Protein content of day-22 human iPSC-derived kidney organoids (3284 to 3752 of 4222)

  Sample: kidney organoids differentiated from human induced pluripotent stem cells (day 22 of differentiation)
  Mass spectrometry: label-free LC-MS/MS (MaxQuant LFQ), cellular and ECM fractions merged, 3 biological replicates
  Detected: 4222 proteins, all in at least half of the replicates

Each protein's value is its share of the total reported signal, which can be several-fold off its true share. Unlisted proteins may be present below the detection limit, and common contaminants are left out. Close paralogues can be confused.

WD repeat-containing protein 37 (WDR37): 20 ppm; Oxysterol-binding protein-related protein 11 (OSBPL11): 20 ppm; Golgin subfamily A member 3 (GOLGA3): 20 ppm; Phospholipid phosphatase 3 (PLPP3): 20 ppm; Periodic tryptophan protein 2 homolog (PWP2): 20 ppm; U3 small nucleolar ribonucleoprotein protein IMP4 (IMP4): 20 ppm; Ethanolamine-phosphate cytidylyltransferase (PCYT2): 20 ppm; DnaJ homolog subfamily C member 7 (DNAJC7): 20 ppm; Importin-4 (IPO4): 20 ppm; Zinc finger MYM-type protein 4 (ZMYM4): 20 ppm; Protein NDRG3 (NDRG3): 20 ppm; Ras-related protein Rab-12 (RAB12): 20 ppm; Arf-GAP with SH3 domain, ANK repeat and PH domain-containing protein 2 (ASAP2): 20 ppm; BRISC and BRCA1-A complex member 1 (BABAM1): 19 ppm; DnaJ homolog subfamily C member 11 (DNAJC11): 19 ppm; Large ribosomal subunit protein uL13m (MRPL13): 19 ppm; Nucleolar protein 14 (NOP14): 19 ppm; Serine/threonine-protein phosphatase 2A 56 kDa regulatory subunit epsilon isoform (PPP2R5E): 19 ppm; DIS3-like exonuclease 2 (DIS3L2): 19 ppm; Protein phosphatase inhibitor 2 (PPP1R2/PPP1R2B): 19 ppm; GPI inositol-deacylase (PGAP1): 19 ppm; Glycogen synthase kinase-3 alpha (GSK3A): 19 ppm; Nuclear transcription factor Y subunit alpha (NFYA): 19 ppm; Seipin (BSCL2): 19 ppm; Retrotransposon-derived protein PEG10 (PEG10): 19 ppm; Replication factor C subunit 4 (RFC4): 19 ppm.
Methyl-CpG-binding domain protein 2 (MBD2): 19 ppm; Protein farnesyltransferase/geranylgeranyltransferase type-1 subunit alpha (FNTA): 19 ppm; Ubiquitin-like protein 4A (UBL4A): 19 ppm; Signal transducing adapter molecule 2 (STAM2): 19 ppm; Golgin subfamily A member 4 (GOLGA4): 19 ppm; Protein MON2 homolog (MON2): 19 ppm; Nuclear factor NF-kappa-B p105 subunit (NFKB1): 19 ppm; Vasorin (VASN): 19 ppm; DNA ligase 3 (LIG3): 19 ppm; Ceramide transfer protein (CERT1): 19 ppm; ATP synthase subunit s, mitochondrial (DMAC2L): 19 ppm; Protein YIPF3 (YIPF3): 19 ppm; KH domain-containing, RNA-binding, signal transduction-associated protein 3 (KHDRBS3): 19 ppm; Cysteine protease ATG4B (ATG4B): 19 ppm; Zinc finger protein 384 (ZNF384): 19 ppm; Nucleoredoxin (NXN): 19 ppm; Trophoblast glycoprotein (TPBG): 19 ppm; Neuronal-specific septin-3 (SEPTIN3): 19 ppm; ARF GTPase-activating protein GIT1 (GIT1): 19 ppm; ATP-dependent RNA helicase SUPV3L1, mitochondrial (SUPV3L1): 19 ppm; Collagen alpha-1(XVI) chain (COL16A1): 19 ppm; G-protein-signaling modulator 1 (GPSM1): 19 ppm; Cyclin-dependent kinase 2 (CDK2): 19 ppm; Protoporphyrinogen oxidase (PPOX): 19 ppm; Mitochondrial intermembrane space import and assembly protein 40 (CHCHD4): 19 ppm; Transcription intermediary factor 1-alpha (TRIM24): 19 ppm.
RING finger protein unkempt homolog (UNK): 19 ppm; Chromodomain-helicase-DNA-binding protein 3 (CHD3): 19 ppm; Serine/threonine-protein kinase Nek9 (NEK9): 19 ppm; Queuine tRNA-ribosyltransferase catalytic subunit 1 (QTRT1): 19 ppm; Glycine dehydrogenase (decarboxylating), mitochondrial (GLDC): 19 ppm; Receptor-type tyrosine-protein phosphatase F (PTPRF): 19 ppm; Ubiquitin carboxyl-terminal hydrolase 11 (USP11): 19 ppm; Protein 4.1 (EPB41): 19 ppm; Calcineurin subunit B type 1 (PPP3R1): 19 ppm; Esterase OVCA2 (OVCA2): 19 ppm; Pseudouridylate synthase 7 homolog (PUS7): 19 ppm; LIM domain only protein 7 (LMO7): 19 ppm; GDP-Man:Man(3)GlcNAc(2)-PP-Dol alpha-1,2-mannosyltransferase (ALG11): 19 ppm; Coiled-coil domain-containing protein 25 (CCDC25): 19 ppm; Voltage-dependent calcium channel subunit alpha-2/delta-2 (CACNA2D2): 19 ppm; Protein FAM91A1 (FAM91A1): 19 ppm; Unhealthy ribosome biogenesis protein 2 homolog (URB2): 19 ppm; Gamma-aminobutyric acid receptor-associated protein (GABARAP): 19 ppm; Nuclear transcription factor Y subunit gamma (NFYC): 19 ppm; Axin interactor, dorsalization-associated protein (AIDA): 19 ppm; Sentrin-specific protease 3 (SENP3): 19 ppm; Rab3 GTPase-activating protein catalytic subunit (RAB3GAP1): 18 ppm; Oxysterol-binding protein-related protein 9 (OSBPL9): 18 ppm; GTPase-activating protein and VPS9 domain-containing protein 1 (GAPVD1): 18 ppm; 2-oxoadipate dehydrogenase complex component E1 (DHTKD1): 18 ppm; Ceramide synthase 6 (CERS6): 18 ppm.
Dynactin subunit 6 (DCTN6): 18 ppm; (E3-independent) E2 ubiquitin-conjugating enzyme (UBE2O): 18 ppm; Solute carrier family 38 member 10 (SLC38A10): 18 ppm; Phosphatidylinositol 4-phosphate 5-kinase type-1 gamma (PIP5K1C): 18 ppm; GATOR2 complex protein MIOS (MIOS): 18 ppm; Heat shock 70 kDa protein 12B (HSPA12B): 18 ppm; von Willebrand factor A domain-containing protein 1 (VWA1): 18 ppm; Ribosomal RNA-processing protein 7 homolog A (RRP7A): 18 ppm; Beta-1,4-glucuronyltransferase 1 (B4GAT1): 18 ppm; Apoptosis-stimulating of p53 protein 2 (TP53BP2): 18 ppm; Filamin-binding LIM protein 1 (FBLIM1): 18 ppm; Chitobiosyldiphosphodolichol beta-mannosyltransferase (ALG1): 18 ppm; Cyclin-Y (CCNY): 18 ppm; Zinc finger protein 362 (ZNF362): 18 ppm; Calcium load-activated calcium channel (TMCO1): 18 ppm; Histone-lysine N-methyltransferase KMT5C (KMT5C): 18 ppm; Collagen alpha-1(VII) chain (COL7A1/GRIK5): 18 ppm; Armadillo repeat-containing X-linked protein 2 (ARMCX2): 18 ppm; Protein FRG1 (FRG1): 18 ppm; pre-mRNA 3' end processing protein WDR33 (WDR33): 18 ppm; Eukaryotic translation initiation factor 4E transporter (EIF4ENIF1): 18 ppm; Tether containing UBX domain for GLUT4 (ASPSCR1): 18 ppm; cDNA FLJ50838, highly similar to Apoptotic chromatin condensation inducer in thenucleus (B4DQZ7): 18 ppm; Plakophilin-4 (PKP4): 18 ppm; E3 ubiquitin-protein ligase TRIM32 (TRIM32): 18 ppm; NudC domain-containing protein 3 (NUDCD3): 18 ppm.
Ergosterol biosynthetic protein 28 homolog (ERG28): 18 ppm; Protein XRP2 (RP2): 18 ppm; Endoplasmic reticulum-Golgi intermediate compartment protein 3 (ERGIC3): 18 ppm; Stromal cell-derived factor 2-like protein 1 (SDF2L1): 18 ppm; Enhancer of mRNA-decapping protein 3 (EDC3): 18 ppm; Diphosphomevalonate decarboxylase (MVD): 18 ppm; Adipocyte enhancer-binding protein 1 (AEBP1): 18 ppm; Protein disulfide-isomerase A5 (PDIA5): 18 ppm; SH2/SH3 adapter protein NCK1 (NCK1): 18 ppm; Sphingomyelin phosphodiesterase 4 (SMPD4): 18 ppm; KN motif and ankyrin repeat domain-containing protein 2 (KANK2): 18 ppm; Elongator complex protein 2 (ELP2): 18 ppm; Transmembrane protein 65 (TMEM65): 18 ppm; Polycomb protein EED (EED): 18 ppm; RNA-binding protein 6 (RBM6): 18 ppm; MAFK protein (MAFK): 18 ppm; Ribose-phosphate pyrophosphokinase 2 (PRPS2): 18 ppm; Segment polarity protein dishevelled homolog DVL-2 (DVL2): 18 ppm; Ankyrin repeat and KH domain-containing protein 1 (ANKHD1): 18 ppm; Constitutive coactivator of peroxisome proliferator-activated receptor gamma (FAM120B): 18 ppm; Tubulin-specific chaperone E (TBCE): 18 ppm; Iron-sulfur cluster assembly factor IBA57, mitochondrial (IBA57): 18 ppm; Glucoside xylosyltransferase 1 (GXYLT1): 18 ppm; 2-aminoethanethiol dioxygenase (ADO): 18 ppm; NudC domain-containing protein 2 (NUDCD2): 18 ppm; Integrator complex subunit 1 (INTS1): 18 ppm.
Phytanoyl-CoA dioxygenase domain-containing protein 1 (PHYHD1): 18 ppm; PALM2-AKAP2 fusion protein (PALM2AKAP2): 18 ppm; Conserved oligomeric Golgi complex subunit 2 (COG2): 18 ppm; RING-box protein 2 (RNF7): 18 ppm; Four and a half LIM domains protein 2 (FHL2): 18 ppm; Protein O-glucosyltransferase 1 (POGLUT1): 18 ppm; Protein Hikeshi (HIKESHI): 18 ppm; ATP-binding cassette sub-family F member 3 (ABCF3): 18 ppm; Girdin (CCDC88A): 18 ppm; Zinc finger protein 532 (ZNF532): 17 ppm; BAG family molecular chaperone regulator 2 (BAG2): 17 ppm; B-cell receptor-associated protein 29 (BCAP29): 17 ppm; TBC1 domain family member 9B (TBC1D9B): 17 ppm; POU domain, class 2, transcription factor 1 (POU2F1): 17 ppm; Charged multivesicular body protein 6 (CHMP6): 17 ppm; Protein arginine N-methyltransferase 6 (PRMT6): 17 ppm; Zinc finger MYM-type protein 2 (ZMYM2): 17 ppm; Heme-binding protein 2 (HEBP2): 17 ppm; REST corepressor 3 (RCOR3): 17 ppm; G-rich sequence factor 1 (GRSF1): 17 ppm; Zinc phosphodiesterase ELAC protein 2 (ELAC2): 17 ppm; Ubiquitin-like protein ISG15 (ISG15): 17 ppm; NADH-cytochrome b5 reductase 2 (CYB5R2): 17 ppm; Acyl-coenzyme A thioesterase MBLAC2 (MBLAC2): 17 ppm; Cell growth-regulating nucleolar protein (LYAR): 17 ppm; 1-acyl-sn-glycerol-3-phosphate acyltransferase delta (AGPAT4): 17 ppm.
Ral GTPase-activating protein subunit beta (RALGAPB): 17 ppm; Cap-specific mRNA (nucleoside-2'-O-)-methyltransferase 1 (CMTR1): 17 ppm; Latent-transforming growth factor beta-binding protein 1 (LTBP1): 17 ppm; Receptor for retinol uptake STRA6 (STRA6): 17 ppm; Paired amphipathic helix protein Sin3b (SIN3B): 17 ppm; Disco-interacting protein 2 homolog C (DIP2C): 17 ppm; Peptidyl-tRNA hydrolase 2, mitochondrial (PTRH2): 17 ppm; Recombining binding protein suppressor of hairless (RBPJ): 17 ppm; Phosducin-like protein 3 (PDCL3): 17 ppm; E3 ubiquitin-protein ligase UHRF2 (UHRF2): 17 ppm; DNA polymerase delta catalytic subunit (POLD1): 17 ppm; Disintegrin and metalloproteinase domain-containing protein 17 (ADAM17): 17 ppm; Mannose-1-phosphate guanylyltransferase regulatory subunit alpha (GMPPA): 17 ppm; Ribosomal RNA processing protein 1 homolog B (RRP1B): 17 ppm; C2 domain-containing protein 5 (C2CD5): 17 ppm; Histidine--tRNA ligase, mitochondrial (HARS2): 17 ppm; SAP30-binding protein (SAP30BP): 17 ppm; Phospholipid phosphatase 1 (PLPP1): 17 ppm; Vesicle-associated membrane protein 7 (VAMP7): 17 ppm; Large ribosomal subunit protein uL14m (MRPL14): 17 ppm; Hexokinase-2 (HK2): 17 ppm; 2',5'-phosphodiesterase 12 (PDE12): 17 ppm; Tetraspanin-14 (TSPAN14): 17 ppm; IgG receptor FcRn large subunit p51 (FCGRT): 17 ppm; Retinol dehydrogenase 14 (RDH14): 17 ppm; TRAF2 and NCK-interacting protein kinase (TNIK): 17 ppm.
Serine/arginine-rich splicing factor 8 (SRSF8): 17 ppm; Glutamate--cysteine ligase catalytic subunit (GCLC): 17 ppm; Dihydroxyacetone phosphate acyltransferase (GNPAT): 17 ppm; Ataxin-2 (ATXN2): 17 ppm; Exosome complex component CSL4 (EXOSC1): 17 ppm; Exocyst complex component 5 (EXOC5): 17 ppm; ADP-ribosylation factor GTPase-activating protein 3 (B7Z4Q0): 17 ppm; Eukaryotic translation initiation factor 4 gamma 3 (EIF4G3): 17 ppm; BPTF-associated chromatin complex component 1 (BACC1): 17 ppm; Nibrin (NBN): 17 ppm; Ras-related protein Rab-5A (RAB5A): 17 ppm; Zinc finger protein 644 (ZNF644): 17 ppm; DEP domain-containing mTOR-interacting protein (DEPTOR): 17 ppm; Vesicle transport protein SFT2C (SFT2D3): 17 ppm; STAM-binding protein (STAMBP): 17 ppm; Histone deacetylase complex subunit SAP30 (SAP30): 17 ppm; Septin-10 (SEPTIN10): 17 ppm; Ras-related protein Rab-25 (RAB25): 17 ppm; NAD-dependent protein deacetylase sirtuin-3, mitochondrial (SIRT3): 17 ppm; Zinc finger matrin-type protein 2 (ZMAT2): 17 ppm; U4/U6 small nuclear ribonucleoprotein Prp3 (PRPF3): 17 ppm; EKC/KEOPS complex subunit TP53RK (TP53RK): 17 ppm; Synaptosomal-associated protein 29 (SNAP29): 17 ppm; Vacuolar protein sorting-associated protein 33A (VPS33A): 17 ppm; Pre-mRNA-splicing regulator WTAP (WTAP): 17 ppm; SWI/SNF-related matrix-associated actin-dependent regulator of chromatin subfamily D member 1 (SMARCD1): 17 ppm.
ADP-ribosylation factor-binding protein GGA1 (GGA1): 17 ppm; Retinoic acid-induced protein 1 (RAI1): 17 ppm; Histone chaperone ASF1A (ASF1A): 17 ppm; A-type potassium channel modulatory protein DPP6 (DPP6): 17 ppm; Cysteine-rich PDZ-binding protein (CRIPT): 17 ppm; Zinc finger protein 143 (ZNF143): 17 ppm; Uracil-DNA glycosylase (UNG): 17 ppm; Protein phosphatase 1B (PPM1B): 17 ppm; Actin nucleation-promoting factor WASL (WASL): 17 ppm; Retinal rod rhodopsin-sensitive cGMP 3',5'-cyclic phosphodiesterase subunit delta (PDE6D): 17 ppm; Helicase SRCAP (SRCAP): 16 ppm; Protein DOP1B (DOP1B): 16 ppm; FAS-associated factor 1 (FAF1): 16 ppm; Zinc finger C3HC-type protein 1 (ZC3HC1): 16 ppm; RNA-binding protein 45 (RBM45): 16 ppm; Alpha-aminoadipic semialdehyde synthase, mitochondrial (AASS): 16 ppm; Small COPII coat GTPase SAR1B (SAR1B): 16 ppm; Protein numb homolog (NUMB): 16 ppm; Conserved oligomeric Golgi complex subunit 6 (COG6): 16 ppm; SWI/SNF-related matrix-associated actin-dependent regulator of chromatin subfamily A containing DEAD/H box 1 (SMARCAD1): 16 ppm; Large ribosomal subunit protein bL32m (MRPL32): 16 ppm; Glycerol-3-phosphate dehydrogenase 1-like protein (GPD1L): 16 ppm; Mitochondrial carrier homolog 1 (MTCH1): 16 ppm; Trimethyllysine dioxygenase, mitochondrial (TMLHE): 16 ppm; Nucleoporin NUP42 (NUP42): 16 ppm; Serine dehydratase-like (SDSL): 16 ppm.
tRNA N6-adenosine threonylcarbamoyltransferase (OSGEP): 16 ppm; Exportin-T (XPOT): 16 ppm; WD repeat-containing protein 74 (WDR74): 16 ppm; Double-stranded RNA-specific editase 1 (ADARB1): 16 ppm; Importin-8 (IPO8): 16 ppm; E3 ubiquitin-protein ligase ZFP91 (ZFP91): 16 ppm; eEF1A lysine and N-terminal methyltransferase (METTL13): 16 ppm; Structural maintenance of chromosomes protein 5 (SMC5): 16 ppm; Conserved oligomeric Golgi complex subunit 7 (COG7): 16 ppm; Glycogenin-1 (GYG1): 16 ppm; Tyrosine-protein kinase CSK (CSK): 16 ppm; Vesicle transport protein SEC20 (BNIP1): 16 ppm; WD repeat domain phosphoinositide-interacting protein 2 (WIPI2): 16 ppm; Alanyl-tRNA editing protein Aarsd1 (AARSD1): 16 ppm; Chronophin (PDXP): 16 ppm; Rho guanine nucleotide exchange factor 12 (ARHGEF12): 16 ppm; GRB10-interacting GYF protein 2 (GIGYF2): 16 ppm; Zinc finger protein 280C (ZNF280C): 16 ppm; CAP-Gly domain-containing linker protein 2 (CLIP2): 16 ppm; Exocyst complex component 8 (EXOC8): 16 ppm; Monocarboxylate transporter 1 (SLC16A1): 16 ppm; Small ribosomal subunit protein uS7m (MRPS7): 16 ppm; Tensin-3 (TNS3): 16 ppm; Mediator of RNA polymerase II transcription subunit 16 (MED16): 16 ppm; Oligoribonuclease, mitochondrial (REXO2): 16 ppm; [Pyruvate dehydrogenase [acetyl-transferring]]-phosphatase 1, mitochondrial (PDP1): 16 ppm.
RUS family member 1 (RUSF1): 16 ppm; Zinc finger protein 579 (ZNF579): 16 ppm; Large ribosomal subunit protein mL41 (MRPL41): 16 ppm; Triple QxxK/R motif-containing protein (TRIQK): 16 ppm; B-cell lymphoma/leukemia 10 (BCL10): 16 ppm; Sodium/hydrogen exchanger 6 (SLC9A6): 16 ppm; TNF receptor-associated factor 2 (TRAF2): 16 ppm; Zinc finger protein 618 (ZNF618): 16 ppm; Protein TMED8 (TMED8): 16 ppm; A-kinase anchor protein 8 (AKAP8): 16 ppm; Atlastin-1 (ATL1): 16 ppm; RNA-binding protein 4B (RBM4B): 16 ppm; Deoxycytidylate deaminase (DCTD): 16 ppm; Switch-associated protein 70 (SWAP70): 16 ppm; Kunitz-type protease inhibitor 1 (SPINT1): 16 ppm; Multiple inositol polyphosphate phosphatase 1 (MINPP1): 16 ppm; Cell division cycle protein 23 homolog (CDC23): 16 ppm; Neurochondrin (NCDN): 16 ppm; Phosphomannomutase 2 (PMM2): 16 ppm; Splicing factor YJU2 (YJU2): 16 ppm; WD repeat-containing protein 48 (WDR48): 16 ppm; Coiled-coil domain-containing protein 12 (CCDC12): 16 ppm; Mitochondrial disaggregase (CLPB): 16 ppm; Kanadaptin (SLC4A1AP): 16 ppm; Glomulin (GLMN): 16 ppm; Cell division cycle protein 16 homolog (CDC16): 16 ppm.
Proton-coupled zinc antiporter SLC30A9, mitochondrial (SLC30A9): 16 ppm; Laminin subunit alpha-4 (LAMA4): 16 ppm; EARP and GARP complex-interacting protein 1 (EIPR1): 16 ppm; Olfactomedin-like protein 3 (OLFML3): 16 ppm; Protein FAM234A (FAM234A): 16 ppm; Armadillo repeat-containing protein 10 (ARMC10): 16 ppm; Zinc transporter ZIP10 (SLC39A10): 16 ppm; Vam6/Vps39-like protein (VPS39): 16 ppm; Charged multivesicular body protein 3 (CHMP3): 16 ppm; Leucine-rich repeat flightless-interacting protein 1 (LRRFIP1): 15 ppm; Dynein axonemal heavy chain 3 (DNAH3): 15 ppm; Survival motor neuron protein (SMN1): 15 ppm; Protein unc-119 homolog B (UNC119B): 15 ppm; Cyclin-G-associated kinase (GAK): 15 ppm; Rho-associated protein kinase 1 (ROCK1): 15 ppm; Proteasome assembly chaperone 3 (PSMG3): 15 ppm; Phosphoinositide 3-kinase regulatory subunit 4 (PIK3R4): 15 ppm; Heat shock 70 kDa protein 14 (HSPA14): 15 ppm; Tuftelin-interacting protein 11 (TFIP11): 15 ppm; Polyhomeotic-like protein 2 (PHC2): 15 ppm; PHD and RING finger domain-containing protein 1 (PHRF1): 15 ppm; Protein FAM50A (FAM50A): 15 ppm; Inhibitor of growth protein 4 (ING4): 15 ppm; Queuine tRNA-ribosyltransferase accessory subunit 2 (QTRT2): 15 ppm; ADP-ribose pyrophosphatase, mitochondrial (NUDT9): 15 ppm; Centrin-2 (CETN2): 15 ppm.
RAB11-binding protein RELCH (RELCH): 15 ppm; Exosome complex component MTR3 (EXOSC6): 15 ppm; Putative phospholipase B-like 2 (PLBD2): 15 ppm; Vacuolar protein sorting-associated protein 51 homolog (VPS51): 15 ppm; ATPase family AAA domain-containing protein 2 (ATAD2): 15 ppm; F-actin-uncapping protein LRRC16A (CARMIL1): 15 ppm; Syndetin (VPS50): 15 ppm; Tubulin-specific chaperone D (TBCD): 15 ppm; Tyrosine--tRNA ligase, mitochondrial (YARS2): 15 ppm; Transcription factor 20 (TCF20): 15 ppm; CREB-binding protein (CREBBP/EP300): 15 ppm; Serine/threonine-protein kinase D2 (PRKD2): 15 ppm; Protein Hook homolog 3 (HOOK3): 15 ppm; MAP kinase-activated protein kinase 2 (MAPKAPK2): 15 ppm; F-box-like/WD repeat-containing protein TBL1X (TBL1X/TBL1Y): 15 ppm; Telomere-associated protein RIF1 (RIF1): 15 ppm; Ubiquitin-conjugating enzyme E2 R2 (UBE2R2): 15 ppm; Nardilysin (NRDC): 15 ppm; Msx2-interacting protein (SPEN): 15 ppm; Mitochondrial chaperone BCS1 (BCS1L): 15 ppm; RNA 3'-terminal phosphate cyclase-like protein (RCL1): 15 ppm; Menin (MEN1): 15 ppm; BAG family molecular chaperone regulator 3 (BAG3): 15 ppm; 5'-nucleotidase domain-containing protein 3 (NT5DC3): 15 ppm; Elongator complex protein 3 (ELP3): 15 ppm; Zinc transporter SLC39A7 (SLC39A7): 15 ppm.
TBC1 domain family member 17 (TBC1D17): 15 ppm; p21-activated protein kinase-interacting protein 1 (PAK1IP1): 15 ppm; Frizzled-1 (FZD1): 15 ppm; Mitochondrial peptide methionine sulfoxide reductase (MSRA): 15 ppm; Ganglioside GM2 activator (GM2A): 15 ppm; MOB kinase activator 2 (MOB2): 15 ppm; U3 small nucleolar ribonucleoprotein protein MPP10 (MPHOSPH10): 15 ppm; Sorting nexin-7 (SNX7): 15 ppm; Colorectal mutant cancer protein (MCC): 15 ppm; Pre-B-cell leukemia transcription factor 2 (PBX2): 15 ppm; S1 RNA-binding domain-containing protein 1 (SRBD1): 15 ppm; Regulation of nuclear pre-mRNA domain-containing protein 2 (RPRD2): 15 ppm; Cdc42-interacting protein 4 (TRIP10): 15 ppm; Protein PAXX (PAXX): 15 ppm; Casein kinase I isoform epsilon (CSNK1E/CSNK1D): 15 ppm; Epididymis-specific alpha-mannosidase (MAN2B2): 15 ppm; Phosphorylated adapter RNA export protein (PHAX): 15 ppm; Protein sidekick-2 (SDK2): 15 ppm; Galectin-related protein (LGALSL): 15 ppm; DnaJ homolog subfamily A member 3, mitochondrial (DNAJA3): 15 ppm; Transcription initiation factor IIE subunit beta (GTF2E2): 15 ppm; DNA-3-methyladenine glycosylase (MPG): 15 ppm; Neutral amino acid transporter B(0) (SLC1A5): 15 ppm; Translation initiation factor eIF2B subunit delta (EIF2B4): 15 ppm; LIM domain-binding protein 1 (LDB1): 15 ppm; Dual specificity mitogen-activated protein kinase kinase 1 (MAP2K1): 15 ppm.
Iron-sulfur cluster assembly enzyme ISCU (ISCU): 15 ppm; Ataxin-3 (ATXN3): 15 ppm; Synapse-associated protein 1 (SYAP1): 15 ppm; Charged multivesicular body protein 1b (CHMP1B): 15 ppm; Citramalyl-CoA lyase, mitochondrial (CLYBL): 15 ppm; Polyribonucleotide nucleotidyltransferase 1, mitochondrial (PNPT1): 15 ppm; LIM and cysteine-rich domains protein 1 (LMCD1): 14 ppm; RNA-binding protein 7 (RBM7): 14 ppm; AP-3 complex subunit mu-2 (AP3M2): 14 ppm; 3-phosphoinositide-dependent protein kinase 1 (PDPK1/PDPK2P): 14 ppm; Histone PARylation factor 1 (HPF1): 14 ppm; Protein LSM14 homolog B (LSM14B): 14 ppm; Transcription factor Sp3 (SP3): 14 ppm; Epsin-2 (EPN2): 14 ppm; E3 ubiquitin-protein ligase RING1 (RING1): 14 ppm; SRSF protein kinase 1 (SRPK1): 14 ppm; FRAS1-related extracellular matrix protein 1 (FREM1): 14 ppm; Solute carrier family 41 member 3 (SLC41A3): 14 ppm; All-trans-retinol dehydrogenase [NAD(+)] ADH1B (ADH1B/ADH1A): 14 ppm; Proprotein convertase subtilisin/kexin type 5 (PCSK5): 14 ppm; Germinal-center associated nuclear protein (MCM3AP): 14 ppm; Adenylyl cyclase-associated protein 2 (CAP2): 14 ppm; Histone-lysine N-methyltransferase SMYD3 (SMYD3): 14 ppm; Branched-chain-amino-acid aminotransferase, cytosolic (BCAT1): 14 ppm; Trafficking protein particle complex subunit 1 (TRAPPC1): 14 ppm; Centromere/kinetochore protein zw10 homolog (ZW10): 14 ppm.
DNA/RNA-binding protein KIN17 (KIN): 14 ppm; Phosphatidylinositol 4-kinase type 2-alpha (PI4K2A): 14 ppm; General transcription factor IIE subunit 1 (GTF2E1): 14 ppm; Dual specificity tyrosine-phosphorylation-regulated kinase 1A (DYRK1A): 14 ppm; Mth938 domain-containing protein (AAMDC): 14 ppm; Cysteine desulfurase (NFS1): 14 ppm; Transcription factor RFX3 (RFX3/RFX2): 14 ppm; CDC42 small effector protein 2 (CDC42SE2): 14 ppm; Neuroguidin (NGDN): 14 ppm; Transforming growth factor beta-1-induced transcript 1 protein (TGFB1I1): 14 ppm; Opioid growth factor receptor (OGFR): 14 ppm; CUGBP Elav-like family member 2 (CELF2): 14 ppm; Glutathione S-transferase A4 (GSTA4): 14 ppm; Stromal membrane-associated protein 1 (SMAP1): 14 ppm; Mitotic spindle assembly checkpoint protein MAD2A (MAD2L1): 14 ppm; Serine/threonine-protein kinase N1 (PKN1): 14 ppm; Regulator of nonsense transcripts 2 (UPF2): 14 ppm; Probable E3 ubiquitin-protein ligase HERC4 (HERC4): 14 ppm; FMR1-interacting protein NUFIP2 (NUFIP2): 14 ppm; Golgi to ER traffic protein 4 homolog (GET4): 14 ppm; Protein Jade-3 (JADE3): 14 ppm; Porphobilinogen deaminase (HMBS): 14 ppm; T-cell immunomodulatory protein (ITFG1): 14 ppm; Bis(monoacylglycero)phosphate synthase CLN5 (CLN5): 14 ppm; Coiled-coil domain-containing protein 71 (CCDC71): 14 ppm; Peptidyl-prolyl cis-trans isomerase C (PPIC): 14 ppm.
Deoxyribonuclease TATDN1 (TATDN1): 14 ppm; THO complex subunit 6 (THOC6): 14 ppm; Large ribosomal subunit protein uL23m (MRPL23): 14 ppm; Bystin (BYSL): 14 ppm; Gem-associated protein 5 (GEMIN5): 14 ppm; mRNA-decapping enzyme 1B (DCP1B): 14 ppm; Retinoblastoma-binding protein 5 (RBBP5): 14 ppm; Atlastin-2 (ATL2): 14 ppm; Bone morphogenetic protein 1 (BMP1): 14 ppm; Neurogenic locus notch homolog protein 2 (NOTCH2): 14 ppm; Coiled-coil and C2 domain-containing protein 1A (CC2D1A): 14 ppm; Ras-related protein Rab-9A (RAB9A/RAB9B): 14 ppm; H/ACA ribonucleoprotein complex subunit 3 (NOP10): 14 ppm; Peroxisomal targeting signal 1 receptor (PEX5): 14 ppm; Mediator of RNA polymerase II transcription subunit 15 (MED15): 14 ppm; Serine racemase (SRR): 14 ppm; Peptide deformylase, mitochondrial (PDF): 14 ppm; Transcription factor Gibbin (AHDC1): 14 ppm; Thiosulfate:glutathione sulfurtransferase (TSTD1): 14 ppm; Inositol polyphosphate 5-phosphatase OCRL (OCRL): 14 ppm; Thioredoxin domain-containing protein 9 (TXNDC9): 14 ppm; Peptide-N(4)-(N-acetyl-beta-glucosaminyl)asparagine amidase (NGLY1): 14 ppm; Large ribosomal subunit protein mL66 (MRPS18A): 14 ppm; RNA-binding protein Musashi homolog 1 (MSI1): 14 ppm; U3 small nucleolar RNA-associated protein 6 homolog (UTP6): 14 ppm; ATP-dependent RNA helicase DDX39A (DDX39A): 14 ppm.
G-protein-signaling modulator 2 (GPSM2): 14 ppm; Ribosome-recycling factor, mitochondrial (MRRF): 14 ppm; 40S ribosomal protein S15a (H3BN98): 14 ppm; Mediator of RNA polymerase II transcription subunit 4 (MED4): 14 ppm; Huntingtin (HTT): 14 ppm; Importin-11 (IPO11): 14 ppm; E3 ubiquitin-protein ligase TRIM56 (TRIM56): 14 ppm; Serine/threonine-protein phosphatase 6 regulatory subunit 1 (PPP6R1): 14 ppm; Probable arginine--tRNA ligase, mitochondrial (RARS2): 14 ppm; Isoaspartyl peptidase/L-asparaginase (ASRGL1): 14 ppm; Bcl2-associated agonist of cell death (BAD): 14 ppm; Bromodomain-containing protein 4 (BRD4): 14 ppm; Diphosphoinositol polyphosphate phosphohydrolase 1 (NUDT3): 14 ppm; Replication protein A 32 kDa subunit (RPA2): 14 ppm; Condensin complex subunit 3 (NCAPG): 14 ppm; Proto-oncogene Wnt-1 (WNT1): 14 ppm; YTH domain-containing family protein 1 (YTHDF1): 14 ppm; REST corepressor 2 (RCOR2): 14 ppm; Zinc finger protein 346 (ZNF346): 14 ppm; Malonyl-CoA decarboxylase, mitochondrial (MLYCD): 14 ppm; Selenide, water dikinase 2 (SEPHS2): 13 ppm; Spermatogenesis-defective protein 39 homolog (VIPAS39): 13 ppm; Calcium/calmodulin-dependent protein kinase type II subunit gamma (CAMK2G): 13 ppm; Tetratricopeptide repeat protein 1 (TTC1): 13 ppm; Probable E3 ubiquitin-protein ligase HECTD4 (HECTD4): 13 ppm; Ankyrin-2 (ANK2): 13 ppm.
Serine incorporator 1 (SERINC1): 13 ppm.